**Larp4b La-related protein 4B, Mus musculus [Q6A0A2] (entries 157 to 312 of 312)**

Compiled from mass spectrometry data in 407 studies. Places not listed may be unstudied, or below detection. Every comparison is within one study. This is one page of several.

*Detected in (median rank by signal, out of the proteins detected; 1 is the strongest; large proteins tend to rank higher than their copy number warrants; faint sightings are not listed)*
gastruloids  #3000 of 5000 (1 study)
pericytes  #3000 of 5000 (1 study)
hippocampal CA pyramidal cell layer  #2600 of 3800 (1 study)
naive CD8+ T cells  #2900 of 4700 (2 studies, 2800 to 3100)
kidney  #3300 of 6000 (11 studies, middle half 2700 to 3600)
microglia  #3400 of 6300 (5 studies, 2500 to 3600)
glomeruli  #4300 of 9700 (1 study)
lung fibroblasts  #3700 of 7100 (1 study)
gonadal adipose tissue  #3500 of 6400 (1 study)
thalamus  #4200 of 8800 (1 study)
lung tumor  #3100 of 5000 (2 studies, 2900 to 3400)
brain  #3800 of 7100 (14 studies, middle half 3500 to 4300)
prefrontal cortex  #3400 of 5700 (2 studies, 3300 to 3600)
peritoneal exudate cells  #3200 of 4700 (1 study)
cortex  #3800 of 6700 (1 study)
kidney tubules  #3600 of 6100 (2 studies, 2900 to 4200)
subcutaneous white adipose tissue  #3600 of 6100 (1 study)
cerebellum  #3600 of 6000 (3 studies, 3200 to 4200)
soleus muscle  #3300 of 5000 (3 studies, 3100 to 3400)
MH22a cells  #3800 of 6300 (1 study)
diaphragm  #3700 of 6100 (1 study)
visceral adipose tissue  #4500 of 8700 (1 study)
spleen B cells  #3700 of 5900 (2 studies, 3600 to 3700)
brown adipose tissue  #3700 of 6000 (4 studies, 1100 to 4200)
left ventricle  #3500 of 5100 (2 studies, 3100 to 3800)
lung adenocarcinoma cells  #3600 of 5500 (1 study)
left atrium  #3600 of 5300 (2 studies, 3400 to 3700)
blood myeloid cells  #3800 of 6000 (1 study)
hippocampus  #4100 of 6800 (9 studies, middle half 3200 to 4300)
intestinal epithelial cells  #4300 of 7300 (1 study)
spermatocytes  #4200 of 7000 (1 study)
spinal cord macrophages  #4600 of 8400 (1 study)
NSC-34 cells  #4100 of 6300 (1 study)
subcutaneous adipose tissue  #4800 of 8700 (1 study)
spermatogonia  #4500 of 7300 (1 study)
bone marrow inflammatory monocytes  #4300 of 6700 (1 study)
kidney glomerulus  #5000 of 8800 (1 study)
splenic red pulp macrophages  #4300 of 6400 (1 study)
MIN6 cells  #4900 of 8300 (1 study)
brain endothelial cells  #4900 of 7200 (1 study)

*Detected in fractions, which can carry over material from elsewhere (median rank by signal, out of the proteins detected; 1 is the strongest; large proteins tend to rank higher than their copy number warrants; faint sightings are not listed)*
neocortex, polysomes  #170 of 2000 (1 study)
testis, 80S ribosomes  #190 of 1300 (1 study)
iKras PDAC cells, RNA-bound proteins (OOPS interface)  #490 of 2600 (1 study)
heart left ventricle, soluble fraction  #990 of 5500 (1 study)
bone marrow, cytoplasm  #1800 of 7300 (1 study)

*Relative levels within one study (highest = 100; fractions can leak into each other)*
MII oocytes 100, late 1-cell embryo 76, late 2-cell embryo 12
blastocyst 100, MII oocytes 98, late 1-cell embryo 65, morula 63, down to late 2-cell embryo 17
cultured microglia 100, BV-2 cells 59, microglia 48
kidney 100, liver 95, brain 56
liver 100, small intestine 80, bone marrow 72, spleen 69, down to subcutaneous white adipose tissue 28
paw skin 100, dorsal root ganglion 60, dorsal spinal cord 33, sciatic nerve 15
fractions of neural stem cells: cytosol 100, whole 73, nucleus 44

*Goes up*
8-cell embryo vs 4-cell embryo, in mouse oocytes and preimplantation embryos: 1.8x (n=3)
LPS + IL-4 stimulation vs naive, in primary B cells from mouse lymph nodes, activated in culture: 2.1x (n=3)
activated vs naive, in primary B cells from mouse lymph nodes: 2x (n=3)
LPS and IL-4 (24 h) vs naive, in CD19+ B cells sorted from lymph nodes of adult C57BL/6 mice: 2.1x (n=3)
anti-CD40 (40 h) vs naive, in B cells purified from lymph nodes of adult C57BL/6 mice: 2.1x (n=3)
anti-CD40 + IL-4 (40 h) vs naive, in B cells purified from lymph nodes of adult C57BL/6 mice: 3.5x (n=3)
anti-IgM (40 h) vs naive, in B cells purified from lymph nodes of adult C57BL/6 mice: 3.5x (n=3)
anti-IgM + anti-CD40 (40 h) vs naive, in B cells purified from lymph nodes of adult C57BL/6 mice: 3.9x (n=3); this study has 2 more such comparisons
CD3/CD28 stimulation for 48 h vs not stimulated, Foxk1 knockout, in CD8+ T cells from wild-type mice: 2.5x (n=4)
day 3 vs day 0 of reprogramming, wild-type, in mouse embryonic fibroblasts and early iPSC colonies during reprogramming with Yamanaka factors: 1.5x (n=3)
cycloheximide (12 h) vs untreated (12 h), in cultured early preimplantation embryos of mice: 3.1x (n=2)
6-AN/Cys@ZIF-8 (24 h) vs untreated, in mouse Hepa1-6 hepatoma cells: 1.5x (n=4)
LPS (24 h) vs untreated, in MARCKS knockout cells, in immortalized mouse macrophages with CRISPR MARCKS knockout: 1.8x (n=3)
wild-type Citrobacter rodentium infection vs uninfected, in intestinal epithelial cells isolated from the colon of mice: 1.4x (n=2)
24 h activation with anti-CD3/CD28 vs resting, young mice, in naive CD4+ T cells purified from spleens of mice: quantified only in young activated (n=3)
valinomycin with oleic acid vs valinomycin alone, in mouse NIH-3T3 fibroblasts: quantified only in Valinomycin + oleic acid (n=3)
postnatal day 15 vs day 10, in oocytes isolated from mouse ovaries: 2x (n=6)
ERK inhibitor (24 h) vs DMSO, in primary myoblasts isolated from mouse gastrocnemius muscle and expanded in culture: 2.7x (n=3)
Ube2h conditional knockout (Vav1-Cre) vs wild type, in sorted blood reticulocytes of mice: 1.5x (n=3)
Maea conditional knockout (Vav1-Cre) vs wild type, in sorted blood reticulocytes of mice: 1.7x (n=2)

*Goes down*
Eif4a1 knockout vs wild type, in splenic B cells from Cd23-cre mice activated for 24 h on CD40L-expressing feeder cells with IL-4: 1.7x (n=3)
blastocyst vs full-grown oocyte, in blastocysts from C57BL/6J female x PWK/PhJ male mice, cultured in vitro from 8-cell embryos vs full-grown oocytes of C57BL/6J female mice: 2.8x (n=2)
Compound 27 Elovl1 inhibitor (7 days) vs vehicle, in membrane fraction of bone marrow cells from INR leukemic mice co-cultured with bone marrow endothelial cells: 1.5x (n=3)
4 weeks vs 1 week of age, in brain of C57BL/6J mice: 1.6x (n=9)
NMDA-induced chemical LTD vs untreated, in primary cortical neurons cultured from E16.5 C57BL/6 mouse embryos: 1.6x (n=4)
CYLD-deficient vs wild-type, day 3 of reprogramming, in mouse embryonic fibroblasts and early iPSC colonies during reprogramming with Yamanaka factors: 1.6x (n=3)
untreated culture for 12 h vs 0 h, in cultured early preimplantation embryos of mice: 4x (n=2)
Rbm20 R636Q knock-in vs wild type, in NP-40 soluble fraction of left ventricles of 14-17 week old mice: 1.4x (n=6)
late 1-cell embryo vs MII oocyte, in mouse oocytes and preimplantation embryos: 1.5x (n=3)
late 2-cell embryos vs late 1-cell embryos, in late 2-cell embryos of B6D2F1 mice vs late 1-cell embryos of B6D2F1 mice: 6.4x (n=2)
late 2-cell embryo vs late 1-cell embryo, in mouse oocytes and preimplantation embryos: 3.8x (n=3)
valinomycin vs vehicle, in mouse NIH-3T3 fibroblasts: quantified only in DMSO control (n=3)
cycloheximide vs control, in mouse NIH/3T3 fibroblasts: 1.7x (n=4)
4 weeks vs 1 week of age, in spleen of C57BL/6J mice: 1.6x (n=10)

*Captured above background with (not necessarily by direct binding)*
UV cross-linked vs non-cross-linked, wild type, in RNA-bound peptides from brain cells of 12-week-old wild-type and R6/2 Huntington's disease model mice: 80x (n=5)
BirA*-Roquin-1 pull-down vs BirA* alone, in streptavidin pull-downs of BirA*-fusion proximity labeling in mouse embryonic fibroblasts (MEFs): 19x (n=4)
FLAG-Eif4a2 isoform 1 pull-down vs empty FLAG vector, in anti-FLAG pull-downs from Eif4a2-knockout mouse embryonic stem cells: quantified only in Eif4a2 iso1 (n=3)
HA ribosome pull-down vs control without HA, after transverse aortic constriction, in TRAP eluates from hearts of RiboTag mice: 4.2x (n=4)
PROX1 pull-down vs control IgG, in anti-PROX1 and control IgG chromatin pull-downs from crosslinked nuclear extracts of liver of adult C57BL/6N mice: 2.5x (n=4)
wild-type SFPQ pull-down vs empty vector, in co-immunoprecipitations from mouse N2A cells expressing HA-tagged human SFPQ variants or empty vector: 3.6x (n=4)
altSFPQ pull-down vs empty vector, in co-immunoprecipitations from mouse N2A cells expressing HA-tagged human SFPQ variants or empty vector: 4.3x (n=4)
NLS-truncated SFPQ pull-down vs empty vector, in co-immunoprecipitations from mouse N2A cells expressing HA-tagged human SFPQ variants or empty vector: 3.8x (n=4)
wild-type SFPQ pull-down vs empty vector, both under oxidative stress, in co-immunoprecipitations from mouse N2A cells expressing HA-tagged human SFPQ variants or empty vector: 2x (n=4); this study has 2 more such comparisons

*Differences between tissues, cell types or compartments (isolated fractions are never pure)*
dorsal spinal cord vs dorsal root ganglia, in Mus musculus: 1.8x lower (n=6)
kidney vs brain, in Mus musculus: 1.8x higher (n=2)
kidney vs liver, ZT4, in Mus musculus nuclear extract: 1.7x lower (n=3)
kidney vs liver, ZT10, in Mus musculus nuclear extract: 2.9x lower (n=3)
Lgr5-high cells vs Lgr5-low cells, in Mus musculus: 1.6x lower (n=12)
liver vs brain, in Mus musculus: 1.7x higher (n=2)
lung vs liver, ZT7, in Mus musculus nuclear extract: 2.9x lower (n=3)
lung vs liver, ZT10, in Mus musculus nuclear extract: 1.8x lower (n=3)
nucleus vs whole cell input, in mouse neural stem cells: 1.7x lower (n=4)
nucleus vs cytosol, in mouse neural stem cells: 2.4x lower (n=4)
exosomes vs parental cell lysate, in Mus musculus T-cell blasts: 6.3x lower (n=3)
TIS vs parental cell lysate, in Mus musculus T-cell blasts: 4.8x lower (n=3)

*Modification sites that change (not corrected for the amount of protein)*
S400 phosphorylation (Q6A0A2): insulin (100 nM, 10 min) vs no insulin, in control cells, in mouse 3T3-L1 adipocytes differentiated in culture: 5.2x higher (n=6)
S400 phosphorylation (Q6A0A2): insulin (100 nM, 10 min) vs no insulin, in dexamethasone-treated cells, in mouse 3T3-L1 adipocytes differentiated in culture: 4.5x higher (n=4)
S400 phosphorylation (Q6A0A2): insulin (100 nM, 10 min) vs no insulin, in MPQ-treated cells, in mouse 3T3-L1 adipocytes differentiated in culture: 5.5x higher (n=4)
S400 phosphorylation (Q6A0A2): chronic insulin vs untreated, both insulin-stimulated, in mouse 3T3-L1 adipocytes differentiated in culture: 1.9x lower (n=4)
S400 phosphorylation (Q6A0A2): HBSS starvation (1 h) vs fed DMEM, in ULK1-re-expressing cells, in ULK1/ULK2 double knockout mouse embryonic fibroblasts: 1.9x lower (n=5)
S400 phosphorylation (Q6A0A2): BVD-523 vs no inhibitor, wild-type Erk1, day 3, in mouse NIH3T3 cell clones stably expressing human Erk1: 4.1x lower (n=3)
S400 phosphorylation (Q6A0A2): BVD-523 vs no inhibitor, Erk1 R84S, day 3, in mouse NIH3T3 cell clones stably expressing human Erk1: 3.8x lower (n=3)
S41 phosphorylation (Q6A0A2): antimycin A vs untreated, both insulin-stimulated, in mouse 3T3-L1 adipocytes differentiated in culture: 6.1x higher (n=4)
S41 phosphorylation (Q6A0A2): antimycin A vs untreated, both unstimulated, in mouse 3T3-L1 adipocytes differentiated in culture: 5.3x higher (n=4)
S416 phosphorylation (Q6A0A2): Fgfr2 lacking exon 18 overexpression vs GFP, in mouse NMuMG mammary epithelial cells stably expressing the indicated construct: 2x higher (n=4)
S416 phosphorylation (Q6A0A2): Fgfr2 lacking exon 18 vs full-length Fgfr2, in mouse NMuMG mammary epithelial cells stably expressing the indicated construct: 2.1x higher (n=4)
S453 phosphorylation (Q6A0A2): HBSS starvation (1 h) vs fed DMEM, in ULK1-re-expressing cells, in ULK1/ULK2 double knockout mouse embryonic fibroblasts: 2.2x lower (n=5)
S500 phosphorylation (Q6A0A2): insulin (100 nM, 10 min) vs no insulin, in control cells, in mouse 3T3-L1 adipocytes differentiated in culture: 2.2x higher (n=6)
S500 phosphorylation (Q6A0A2): insulin (100 nM, 10 min) vs no insulin, in MPQ-treated cells, in mouse 3T3-L1 adipocytes differentiated in culture: 2.1x higher (n=4)
S500 phosphorylation (Q6A0A2): insulin (100 nM, 10 min) vs no insulin, in antimycin A-treated cells, in mouse 3T3-L1 adipocytes differentiated in culture: 2x higher (n=4)
S500 phosphorylation (Q6A0A2): dexamethasone vs untreated, both unstimulated, in mouse 3T3-L1 adipocytes differentiated in culture: 2.4x higher (n=4)
S500 phosphorylation (Q6A0A2): TrkC D240A;D242A knock-in vs wild type, in cortex of 4-6 week-old mice: 1.4x higher (n=4)
S500 phosphorylation (Q6A0A2): long-acting glucagon analogue vs vehicle, chow diet, in liver of mice: 2.4x higher (n=4)
S500 phosphorylation (Q6A0A2): day 3 vs day 1 after plating, wild-type Erk1, in mouse NIH3T3 cell clones stably expressing human Erk1: 2.1x higher (n=3)
S500 phosphorylation (Q6A0A2): BVD-523 vs no inhibitor, Erk1 R84S, day 3, in mouse NIH3T3 cell clones stably expressing human Erk1: 4.3x lower (n=3)
S500 phosphorylation (Q6A0A2): norepinephrine (30 min) vs untreated, in isolated pancreatic islets of mice: 1.5x lower (n=3)
S518 phosphorylation (Q6A0A2): quizartinib (1.5 h) vs untreated, in mouse Ba/F3 cells expressing FLT3-ITD with the insertion in the juxtamembrane domain: 12x lower (n=4)
S518 phosphorylation (Q6A0A2): 72 h of epiblast-like cell induction vs untreated, in mouse embryonic stem cells (E14TG2a) differentiated towards epiblast-like cells: 6x higher (n=4)
S526 phosphorylation (Q6A0A2): JAK2 V617F vs wild-type JAK2, both untreated, in mouse Ba/F3 pro-B cells expressing JAK2: 7.1x higher (n=4)
S526 phosphorylation (Q6A0A2): ruxolitinib and EPO vs EPO alone, wild-type JAK2, in mouse Ba/F3 pro-B cells expressing JAK2: 2.3x higher (n=4)
S526 phosphorylation (Q6A0A2): Ybx1 shRNA knockdown vs non-targeting shRNA, in mouse Ba/F3 pro-B cells expressing JAK2 V617F: 7.3x higher (n=4)
S570 phosphorylation (Q6A0A2): quizartinib (1.5 h) vs untreated, in mouse Ba/F3 cells expressing FLT3-ITD with the insertion in the juxtamembrane domain: 3.4x lower (n=4)
S570 phosphorylation (Q6A0A2): HBSS starvation (1 h) vs fed DMEM, in ULK1-re-expressing cells, in ULK1/ULK2 double knockout mouse embryonic fibroblasts: 1.8x lower (n=5)
S587 and/or S595 phosphorylation (Q6A0A2): hepatocyte Lkb1 knockout vs wild type, fasted, in liver of adult male fasted mice with inducible hepatocyte-specific Lkb1 deletion or Cre-negative Lkb1 flox littermate controls: quantified only in Lkb1 KO fasted (n=4)
S603 phosphorylation (Q6A0A2): chronic insulin vs untreated, both insulin-stimulated, in mouse 3T3-L1 adipocytes differentiated in culture: 1.7x higher (n=4)
S628 phosphorylation (Q6A0A2): 4OHT induction of cRAF-ErT2 (2 h) vs non-induced, both with DMSO, in Erk1-knockout, Erk2-null mouse embryonic stem cells expressing analogue-sensitive Erk2 Q103A and inducible cRAF-ErT2: 2x higher (n=3)
S628 phosphorylation (Q6A0A2): 1-NM-PP1 vs DMSO pretreatment, both with 4OHT induction, in Erk1-knockout, Erk2-null mouse embryonic stem cells expressing analogue-sensitive Erk2 Q103A and inducible cRAF-ErT2: 1.9x lower (n=3)
S651 phosphorylation (Q6A0A2): norepinephrine (30 min) vs untreated, in isolated pancreatic islets of mice: 1.8x lower (n=3)
S721 phosphorylation (Q6A0A2): hepatocyte Lkb1 knockout vs wild type, fasted, in liver of adult male fasted mice with inducible hepatocyte-specific Lkb1 deletion or Cre-negative Lkb1 flox littermate controls: quantified only in WT fasted (n=4)
S721 phosphorylation (Q6A0A2): 450 mOsm/l medium vs 350 mOsm/l control, both at 37 °C, in quiescent primary lung fibroblasts from mice, grown to confluence in culture: 1.7x higher (n=2)
S721 phosphorylation (Q6A0A2): 32 °C vs 37 °C, both in 350 mOsm/l medium, in quiescent primary lung fibroblasts from mice, grown to confluence in culture: 1.9x lower (n=2)
S739 phosphorylation (Q6A0A2): JAK2 V617F vs wild-type JAK2, both untreated, in mouse Ba/F3 pro-B cells expressing JAK2: 1.5x higher (n=4)
S739 phosphorylation (Q6A0A2): quizartinib (24 h) vs untreated, in mouse Ba/F3 cells expressing FLT3-ITD with the insertion in the juxtamembrane domain: 2.5x lower (n=4)
T520 phosphorylation (Q6A0A2): JAK2 V617F vs wild-type JAK2, both untreated, in mouse Ba/F3 pro-B cells expressing JAK2: 8.5x higher (n=4)
T520 phosphorylation (Q6A0A2): ruxolitinib and EPO vs EPO alone, wild-type JAK2, in mouse Ba/F3 pro-B cells expressing JAK2: 2.1x higher (n=4)
T520 phosphorylation (Q6A0A2): Ybx1 shRNA knockdown vs non-targeting shRNA, in mouse Ba/F3 pro-B cells expressing JAK2 V617F: 2.4x higher (n=4)
T577 phosphorylation (Q6A0A2): insulin (100 nM, 10 min) vs no insulin, in MPQ-treated cells, in mouse 3T3-L1 adipocytes differentiated in culture: 2.6x higher (n=4)
T577 phosphorylation (Q6A0A2): chronic insulin vs untreated, both insulin-stimulated, in mouse 3T3-L1 adipocytes differentiated in culture: 3.5x lower (n=4)
T629 phosphorylation (Q6A0A2): HBSS starvation (1 h) vs fed DMEM, in ULK1-re-expressing cells, in ULK1/ULK2 double knockout mouse embryonic fibroblasts: 3.2x lower (n=5)
T629 phosphorylation (Q6A0A2): high KCl (56 mM, 5 min) vs low KCl (5.6 mM, 5 min), in cultured hippocampal neurons from mouse embryos (DIV21): 2.3x lower (n=4)
T629 phosphorylation (Q6A0A2): 32 °C vs 37 °C, both in 350 mOsm/l medium, in quiescent primary lung fibroblasts from mice, grown to confluence in culture: 1.5x lower (n=2)
T629 phosphorylation (Q6A0A2): Fgfr2 lacking exon 18 overexpression vs GFP, in mouse NMuMG mammary epithelial cells stably expressing the indicated construct: 2x higher (n=4)
T629 phosphorylation (Q6A0A2): Fgfr2 lacking exon 18 vs full-length Fgfr2, in mouse NMuMG mammary epithelial cells stably expressing the indicated construct: 1.6x higher (n=4)
T735 phosphorylation (Q6A0A2): quizartinib (24 h) vs untreated, in mouse Ba/F3 cells expressing FLT3-ITD with the insertion in the juxtamembrane domain: 2.5x lower (n=4)